# Bud31, Protein BUD31 homolog, Mus musculus

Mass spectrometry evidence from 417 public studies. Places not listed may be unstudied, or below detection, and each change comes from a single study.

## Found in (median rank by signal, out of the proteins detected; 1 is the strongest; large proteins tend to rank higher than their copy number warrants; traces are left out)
- peritoneal mast cells — no. 830 of 4700 (1 study)
- cerebral microvessels — no. 600 of 2300 (1 study)
- E0771 cells — no. 980 of 6000 (1 study)
- small cell lung cancer cells — no. 1000 of 5700 (1 study)
- blood progenitor cells — no. 1200 of 8300 (1 study)
- posterior presomitic mesoderm — no. 1200 of 7400 (1 study)
- neocortex — no. 1000 of 5100 (1 study)
- MutuDC cells — no. 1100 of 6400 (1 study)
- anterior presomitic mesoderm — no. 1200 of 7500 (1 study)
- somites — no. 1300 of 7500 (1 study)
- blood myeloid cells — no. 1100 of 6000 (1 study)
- thymus — no. 1300 of 7800 (3 studies, 930 to 2300)
- naive CD4+ T cells — no. 970 of 3800 (3 studies, 950 to 1300)
- retinal progenitor cells — no. 1100 of 4700 (1 study)
- head — no. 1200 of 5800 (1 study)
- CD4+ T cells — no. 1200 of 6100 (9 studies, middle half 1100 to 1500)
- lung adenocarcinoma cells — no. 1200 of 5500 (1 study)
- muscle stem cells — no. 1400 of 6900 (1 study)
- ovary — no. 1400 of 6900 (2 studies, 140 to 2600)
- pancreatic cancer organoids — no. 1200 of 5100 (1 study)
- forepaw — no. 990 of 3500 (1 study)
- preCFU-E bone marrow progenitors — no. 1100 of 4400 (1 study)
- kidney medullary cells — no. 1100 of 4200 (1 study)
- activated B cells — no. 1500 of 7800 (2 studies, 1100 to 1900)
- Neuro-2a cells — no. 1400 of 6900 (3 studies, 1300 to 2300)
- mIMCD-3 cells — no. 1200 of 5100 (2 studies, 930 to 1500)
- B cells — no. 1300 of 6000 (3 studies, 960 to 4100)
- preMegE bone marrow progenitors — no. 1100 of 4200 (1 study)
- embryo — no. 1400 of 5700 (1 study)
- CD8+ T cells — no. 1500 of 6500 (14 studies, middle half 1300 to 1900)
- spleen B cells — no. 1400 of 5900 (2 studies, 1400 to 1500)
- Pfa1 cells — no. 1200 of 4100 (1 study)
- Pfa1 embryonic fibroblasts — no. 830 of 1900 (1 study)
- T cells — no. 1500 of 6100 (3 studies, 1100 to 1900)
- NSC-34 cells — no. 1500 of 6300 (1 study)
- primary myoblasts — no. 1400 of 5000 (2 studies)
- splenic CD4+ T cells — no. 810 of 1700 (1 study)
- bone marrow inflammatory monocytes — no. 1600 of 6700 (1 study)
- LSK hematopoietic stem and progenitor cells — no. 780 of 1500 (1 study)
- bone marrow — no. 1600 of 6200 (3 studies, 1500 to 3200)
- cultured microglia — no. 1700 of 7000 (1 study)
- forearm bone — no. 1600 of 6400 (1 study)
- T-cell blasts — no. 1300 of 4100 (1 study)
- naive CD8+ T cells — no. 1400 of 4700 (2 studies, 1300 to 1500)
- spleen — no. 1800 of 7500 (9 studies, middle half 1300 to 2200)
- N9 microglia — no. 1700 of 6300 (1 study)
- MPC3 cells — no. 1100 of 2500 (1 study)
- Th2 cells — no. 1800 of 7200 (2 studies, 800 to 2800)
- bone marrow monocytes — no. 1400 of 4100 (1 study)
- pre-B cells — no. 1200 of 3000 (2 studies, 1000 to 1400)
- spinal cord stem cell cultures — no. 1500 of 4900 (1 study)
- neural stem cells — no. 1400 of 4000 (3 studies, 1100 to 1600)
- glomeruli — no. 2200 of 9700 (1 study)
- lung neutrophils — no. 1400 of 4000 (2 studies, 1100 to 1600)
- muscle satellite cells — no. 1100 of 2700 (1 study)
- MEF cells — no. 1600 of 5100 (1 study)
- gastruloids — no. 1600 of 5000 (1 study)
- BMA3.1A7 cells — no. 1700 of 5500 (1 study)
- cytotoxic T cells — no. 1800 of 6600 (5 studies, 1300 to 2300)
- neural retina — no. 1800 of 6200 (2 studies, 1700 to 1800)
- spermatogonia — no. 1800 of 5900 (2 studies, 1300 to 2200)
- marginal zone B cells — no. 1600 of 4900 (1 study)
- cortical neurons (Mus musculus with West Nile virus) — no. 1600 of 4800 (1 study)
- splenic marginal zone B cells — no. 1600 of 4900 (1 study)
- neuroblastoma tumor — no. 2100 of 8200 (2 studies, 1600 to 2600)
- pelvis — no. 1800 of 6100 (1 study)
- hepatoma cells — no. 2100 of 8600 (1 study)
- fibroblasts — no. 1800 of 6400 (2 studies, 1300 to 2400)
- induced regulatory T cells — no. 1400 of 3800 (1 study)
- embryonic stem cells — no. 1600 of 5000 (25 studies, middle half 1400 to 2000)
- femur — no. 1800 of 6200 (1 study)
- bone marrow pro/pre-B cells — no. 1500 of 4200 (1 study)
- B16-F10 cells — no. 2000 of 7400 (1 study)
- glomerulus — no. 1700 of 5300 (2 studies, 620 to 2800)
- activated splenocytes — no. 1700 of 5000 (1 study)
- IMG microglial cells — no. 2100 of 7700 (2 studies, 1300 to 2900)
- calvaria — no. 1700 of 4600 (1 study)
- peritoneal macrophages — no. 2000 of 6800 (1 study)
- natural killer cells — no. 1700 of 4600 (2 studies, 790 to 2500)
- pluripotent stem cells — no. 2100 of 7000 (1 study)
- activated CD4+ T cells — no. 1700 of 4600 (2 studies, 1400 to 2000)
- bone marrow neutrophils — no. 1600 of 4000 (3 studies, 1400 to 2200)
- immortalized bone marrow-derived macrophages — no. 1700 of 4400 (5 studies, 780 to 2900)
- spleen T cells — no. 1500 of 3300 (1 study)
- hematopoietic progenitor cells — no. 2100 of 6600 (1 study)
- mammary tumor cells — no. 1300 of 2800 (2 studies, 1100 to 1600)
- colon epithelium (Mus musculus with Citrobacter rodentium) — no. 2100 of 6300 (1 study)
- BV-2 cells — no. 2000 of 6200 (3 studies, 1300 to 2200)
- spermatocytes — no. 2200 of 7000 (1 study)
- brain endothelial cells — no. 1900 of 5500 (3 studies, 1700 to 2100)
- Hoxb8 progenitor cells — no. 1800 of 4800 (1 study)
- Hepa 1-6 cells — no. 2300 of 7800 (1 study)
- podocytes — no. 2000 of 5500 (2 studies, 1900 to 2100)
- γδT17 cells — no. 2100 of 6100 (1 study)
- CLU177 cells — no. 1800 of 4100 (1 study)
- bone marrow-derived dendritic cells — no. 1600 of 3200 (1 study)
- pancreatic epithelial cells — no. 2000 of 5400 (1 study)
- kidney glomerulus — no. 2600 of 8800 (1 study)
- Th17 cells — no. 1500 of 3100 (1 study)
- Hoxb8-derived macrophages — no. 2000 of 5100 (2 studies, 1300 to 2700)
- CT26 cells — no. 1300 of 2100 (1 study)
- preosteoclasts — no. 2100 of 5600 (1 study)
- bone marrow-derived macrophages — no. 2200 of 6200 (8 studies, middle half 1900 to 2500)
- cerebellum — no. 2300 of 6300 (6 studies, 1600 to 4700)
- RAW264.7 cells (Mus musculus with Streptococcus suis) — no. 1500 of 2800 (1 study)
- J774A.1 cells — no. 2200 of 5900 (1 study)
- testis — no. 2500 of 7200 (5 studies, 1900 to 3800)
- bEnd.3 cells — no. 2100 of 5300 (2 studies, 2000 to 2200)
- microglia — no. 2300 of 6100 (8 studies, middle half 1800 to 3600)
- intestinal epithelial cells — no. 2500 of 7300 (1 study)
- peritoneal exudate cells — no. 2000 of 4700 (1 study)
- large intestine — no. 2500 of 7300 (1 study)
- synovial fluid cells — no. 1700 of 3100 (1 study)
- embryonic fibroblasts — no. 2100 of 5100 (24 studies, middle half 1600 to 2600)
- retina — no. 2000 of 4500 (9 studies, middle half 1400 to 2400)
- splenic red pulp macrophages — no. 2400 of 6400 (1 study)
- colon — no. 2700 of 8200 (4 studies, 1600 to 4100)
- spinal cord macrophages — no. 2800 of 8400 (1 study)
- iKras PDAC cells — no. 2200 of 5100 (1 study)
- lung tumor — no. 2200 of 5000 (2 studies, 1700 to 2600)
- C2C12 cells — no. 2400 of 6100 (2 studies)
- liver sinusoidal endothelial cells — no. 2500 of 6500 (1 study)
- RAW264.7 cells — no. 2300 of 5300 (3 studies, 2000 to 3100)
- embryonic cerebral cortex — no. 2500 of 6200 (2 studies, 1700 to 3200)
- alveolar type 2 cells — no. 1900 of 3700 (1 study)
- Paneth cells — no. 2100 of 4600 (1 study)
- cortical GFP-negative cells — no. 2200 of 4700 (1 study)
- round spermatids — no. 2500 of 6100 (2 studies, 2400 to 2700)
- LM3 cells — no. 2400 of 5800 (1 study)
- AML cells — no. 2400 of 5600 (1 study)
- CGR8 cells — no. 2500 of 6000 (1 study)
- embryo head — no. 2800 of 7400 (1 study)
- NIH-3T3 cells — no. 2300 of 4900 (7 studies, 1600 to 3400)
- cancer-associated fibroblasts — no. 2500 of 5500 (1 study)
- lung fibroblasts — no. 2800 of 7100 (1 study)
- hippocampal neurons — no. 2900 of 7300 (2 studies, 1800 to 4000)
- Paneth cells (Mus musculus with Salmonella enterica) — no. 2300 of 4600 (1 study)
- spinal cord neural stem cells — no. 2500 of 5400 (1 study)
- Ba/F3 cells — no. 2400 of 4900 (3 studies, 1500 to 2700)
- pancreatic islets — no. 2600 of 5900 (5 studies, 1500 to 5200)
- Hoxb8-derived neutrophils — no. 2100 of 3900 (1 study)
- peripheral nerve — no. 1900 of 2900 (1 study)
- AML12 cells — no. 2200 of 4100 (3 studies, 1800 to 3200)
- blastocyst — no. 2300 of 4300 (2 studies, 1800 to 2800)
- cardiac outflow tract — no. 2800 of 6200 (1 study)
- thoracic aorta — no. 3100 of 7900 (1 study)
- forebrain — no. 3100 of 7600 (1 study)
- glomerular endothelial cells — no. 2300 of 4000 (1 study)
- heart — no. 2400 of 4600 (5 studies, 1600 to 3600)
- GT1-7 cells — no. 2200 of 3700 (1 study)
- dentate gyrus granule cell layer — no. 2200 of 3700 (1 study)
- immortalized macrophages — no. 2500 of 4900 (1 study)
- stomach — no. 3200 of 7700 (3 studies, 2800 to 3300)
- cardiomyocytes — no. 2700 of 5500 (1 study)
- lung — no. 2900 of 6300 (11 studies, middle half 2500 to 3500)
- lens — no. 2100 of 3200 (1 study)
- NCU10K cells — no. 2200 of 3600 (1 study)
- mast cells — no. 3000 of 6600 (1 study)
- colon epithelial cells — no. 2600 of 4700 (5 studies, 2000 to 4500)
- calvarial osteoblasts — no. 2600 of 4800 (1 study)
- diaphragm — no. 2900 of 6100 (1 study)
- primary neurons — no. 3600 of 9200 (1 study)
- cortical cultures — no. 2500 of 4200 (1 study)
- pericytes — no. 2700 of 5000 (1 study)
- B16 cells — no. 2900 of 5600 (1 study)
- dorsal root ganglion — no. 3600 of 8800 (2 studies, 2800 to 4500)
- pancreas — no. 3300 of 7400 (2 studies, 3000 to 3600)
- sublingual gland — no. 2400 of 3900 (1 study)
- alveolar macrophages — no. 2500 of 4000 (1 study)
- skeletal muscle — no. 3200 of 6500 (3 studies, 1300 to 3600)
- tenocytes — no. 3100 of 6200 (1 study)
- intestinal organoids — no. 2900 of 5300 (2 studies, 2400 to 3300)
- blood basophils — no. 2400 of 3700 (1 study)
- small intestine epithelium — no. 2600 of 4200 (2 studies, 2400 to 2800)
- intestinal crypts — no. 2500 of 4100 (1 study)
- jejunum — no. 2900 of 5400 (3 studies, 2300 to 3500)
- cortical neurons — no. 3100 of 6000 (5 studies, 2100 to 4600)
- mesangial cells — no. 2400 of 3500 (1 study)
- Y1 cells — no. 2400 of 3400 (1 study)
- pancreatic cancer cells — no. 3400 of 7100 (1 study)
- lymph node T cells — no. 3400 of 7000 (1 study)
- inhibitory forebrain neurons — no. 2500 of 3800 (1 study)
- thalamus — no. 3900 of 8800 (1 study)
- paw skin — no. 3400 of 6900 (2 studies, 3400 to 3500)
- MIN6 cells — no. 3800 of 8300 (1 study)
- submandibular gland — no. 2600 of 3900 (1 study)
- intestine — no. 3700 of 7600 (3 studies, 2500 to 3900)
- brown adipose tissue — no. 3200 of 6000 (3 studies, 3200 to 3600)
- cortical astrocytes — no. 3400 of 6500 (1 study)
- liver — no. 3400 of 6500 (26 studies, middle half 2800 to 3900)
- MH22a cells — no. 3400 of 6300 (1 study)
- lineage-negative bone marrow cells — no. 2800 of 4000 (1 study)
- hepatocytes — no. 3700 of 7100 (2 studies, 2500 to 4800)
- cerebral cortex — no. 3600 of 6800 (7 studies, 1300 to 5900)
- hypothalamus — no. 3600 of 6800 (2 studies, 3100 to 4200)
- sciatic nerve — no. 3200 of 5000 (2 studies, 2100 to 4200)
- ML-1 cells — no. 3900 of 7100 (1 study)
- hippocampus — no. 3800 of 6800 (9 studies, middle half 3700 to 4500)
- LLC cells — no. 3400 of 5500 (1 study)
- prefrontal cortex — no. 3500 of 5600 (4 studies, 2700 to 4000)
- brain — no. 3900 of 6900 (15 studies, middle half 3300 to 4400)
- kidney — no. 3900 of 6800 (9 studies, middle half 3200 to 4100)
- ileum — no. 3800 of 6100 (1 study)
- striatum — no. 4100 of 7200 (2 studies, 3000 to 5300)
- skin fibroblasts — no. 3600 of 5400 (1 study)
- small intestine — no. 4100 of 6900 (1 study)
- cortex — no. 4100 of 6700 (1 study)
- mini-oocytes — no. 4000 of 6000 (1 study)
- distal colon — no. 4000 of 6000 (1 study)
- spinal cord — no. 4400 of 6900 (1 study)
- gonadal white adipocytes — no. 4600 of 7600 (1 study)
- proximal colon — no. 4100 of 5900 (1 study)
- gonadal adipose tissue — no. 4300 of 6400 (1 study)

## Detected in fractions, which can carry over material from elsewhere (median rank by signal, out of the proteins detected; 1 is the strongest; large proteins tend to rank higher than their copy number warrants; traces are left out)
- forebrain excitatory neurons, nucleus — no. 520 of 2100 (1 study)
- embryonic stem cells, nuclear extract — no. 680 of 3200 (2 studies, 660 to 700)
- liver, pericentric heterochromatin — no. 640 of 2100 (1 study)
- embryonic stem cells, chromatin — no. 880 of 3900 (4 studies, 730 to 1100)
- embryonic stem cells, nucleus — no. 1100 of 5400 (2 studies, 860 to 1300)
- pluripotent stem cells, chromatin — no. 1100 of 5600 (1 study)
- early differentiated embryonic stem cells, chromatin — no. 1100 of 4200 (1 study)
- C2C12 cells, nucleus — no. 1500 of 5800 (1 study)
- cortical neuron soma, soma — no. 1500 of 5800 (1 study)
- kidney, nuclear extract — no. 2000 of 7200 (1 study)
- brain microvessels, microvascular fragments — no. 2700 of 9100 (1 study)

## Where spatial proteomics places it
- nucleus, non-chromatin — E14TG2a cells

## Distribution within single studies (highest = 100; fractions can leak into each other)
- microglia 100, BV-2 cells 41, cultured microglia 28
- bone marrow 100, spleen 88, large intestine 66, stomach 55, down to subcutaneous white adipose tissue 24
- paw skin 100, dorsal root ganglion 65, dorsal spinal cord 42
- fractions of neural stem cells: nucleus 100, cytosol 29, whole 26
- cerebellum 100, olfactory bulb 70, tectum 49, frontal cortex 49, down to striatum 43

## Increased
- blastocysts from C57BL/6J female x PWK/PhJ male mice, cultured in vitro from 8-cell embryos vs full-grown oocytes of C57BL/6J female mice | blastocyst vs full-grown oocyte | 7.4-fold (n=2)
- myelin purified from brains of mice | Fa2h knockout vs wild type, at 13 months of age | 1.5-fold (n=3)
- mouse embryonic fibroblasts and early iPSC colonies during reprogramming with Yamanaka factors | day 3 vs day 0 of reprogramming, wild-type | 1.5-fold (n=3)
- mouse E14Tg2a embryonic stem cells | serum/LIF steady state vs 2iL ground state | 1.5-fold (n=3)
- mouse embryonic stem cell-derived gastruloids | 120 h vs 0 h | 1.5-fold (n=3)
- heart tissue of mice | heterozygous Chchd10 mutant knock-in vs wild type | 1.3-fold (n=4)
- mouse Hepa1-6 hepatoma cells | 6-AN/Cys@ZIF-8 (24 h) vs untreated | 1.7-fold (n=4)
- hippocampus of adult mice | type 2 diabetes (DMSO vehicle) vs healthy control | quantified only in diabetic DMSO (n=4)
- immortalized mouse macrophages with CRISPR MARCKS knockout | LPS (6 h) vs untreated, in MARCKS knockout cells | 1.6-fold (n=3)
- cultured mouse keratinocytes co-cultured with dermal fibroblasts | Foxn1 overexpression vs GFP control, both in hypoxia | 1.6-fold
- mouse NIH-3T3 fibroblasts | valinomycin vs vehicle | 2.1-fold (n=3)
- right ventricle of mice | Pkp2 conditional knockout vs control | 1.3-fold (n=5)

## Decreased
- primary B cells from mouse lymph nodes, activated in culture | LPS + IL-4 stimulation vs naive | 1.6-fold (n=3)
- B cells purified from lymph nodes of adult C57BL/6 mice | anti-IgM (40 h) vs naive | 1.5-fold (n=3)
- B cells purified from lymph nodes of adult C57BL/6 mice | anti-IgM + anti-CD40 (40 h) vs naive | 1.6-fold (n=3)
- single pre-implantation mouse embryos | mTOR inhibitor (5 days) vs normal E4.5 | 1.8-fold (n=4)
- mouse EPP2 pancreatic cancer cells with doxycycline-induced Cas9 | Elp3 knockout vs control, both with 50 nM rapamycin | 1.5-fold (n=5)
- mouse EPP2 pancreatic cancer cells with doxycycline-induced Cas9 | 50 nM rapamycin (40 h) vs DMSO in Elp3 knockout cells | 1.6-fold (n=5)
- immortalized bone-marrow-derived macrophages from mice | Pam3CSK4 (100 ng/mL, 6 h) vs untreated | 1.6-fold (n=3)
- immortalized bone-marrow-derived macrophages from mice | Pam3CSK4 priming then transfected Kdo2-lipid A vs untreated | 1.5-fold (n=3)
- mouse NIH-3T3 fibroblasts | valinomycin with oleic acid vs valinomycin alone | 4.6-fold (n=3)
- pancreatic islets of female mice | beta-cell Vps41 knockout vs floxed control | 1.8-fold (n=3)
- primary myoblasts isolated from mouse gastrocnemius muscle and expanded in culture | ERK inhibitor (24 h) vs DMSO | 1.7-fold (n=3)

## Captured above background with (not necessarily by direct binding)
- streptavidin pull-downs of EdU-labelled DNA-bound proteins from murine polyomavirus-infected C57 mouse embryonic fibroblasts | EdU pulse-chase (2 h) vs DMSO control with 2 h chase | quantified only in Chase EdU (n=5)
- streptavidin pull-downs of nuclear lysates from mouse embryonic stem cells expressing BASU-tagged constructs | CBX1 reader-BASU pull-down vs nuclear BASU alone | 2.3-fold (n=4)
- streptavidin pull-downs of nuclear lysates from mouse embryonic stem cells expressing BASU-tagged constructs | MBD1 MBD reader-BASU pull-down vs nuclear BASU alone | 2.1-fold (n=4)
- anti-EED pull-downs from mouse trophoblast stem cells | EED pull-down from wild-type vs Eed knockout cells | 2.8-fold (n=3)

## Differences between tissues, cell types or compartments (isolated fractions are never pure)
- Mus musculus | brain capillary fraction vs whole brain lysate | 1.7-fold higher (n=4)
- Mus musculus | isolated brain endothelial cells vs full brain tissue | 6-fold higher (n=4)
- Mus musculus | cerebellum vs frontal cortex | 1.9-fold higher (n=8)
- fractions of E14 mouse embryonic stem cells | nuclear extract vs cytosolic fraction | 3.4-fold higher (n=2)
- Mus musculus nuclear extract | lung vs liver, ZT7 | 2.1-fold lower (n=3)
- mouse neural stem cells | nucleus vs whole cell input | 3.8-fold higher (n=4)
- mouse neural stem cells | nucleus vs cytosol | 3.4-fold higher (n=4)
- Mus musculus | outer nuclear layer vs photoreceptor segments, in control mice | 10-fold higher (n=6)
- Mus musculus T-cell blasts | TIS vs parental cell lysate | 5.6-fold lower (n=3)
- Mus musculus T-cell blasts | exosomes vs parental cell lysate | 4.5-fold lower (n=3)
- Mus musculus T-cell blasts | TIS vs parental cell lysate | 3.5-fold lower (n=3)
- Mus musculus T-cell blasts | exosomes vs parental cell lysate | 2.8-fold lower (n=3)

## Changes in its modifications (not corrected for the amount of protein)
- Y97 phosphorylation (Q6PGH1): mouse NMuMG mammary epithelial cells stably expressing the indicated construct | full-length Fgfr2 overexpression vs GFP | quantified only in Fgfr2-FL (n=4)
- Y97 phosphorylation (Q6PGH1): mouse NMuMG mammary epithelial cells stably expressing the indicated construct | Fgfr2 lacking exon 18 vs full-length Fgfr2 | 1.6-fold lower (n=4)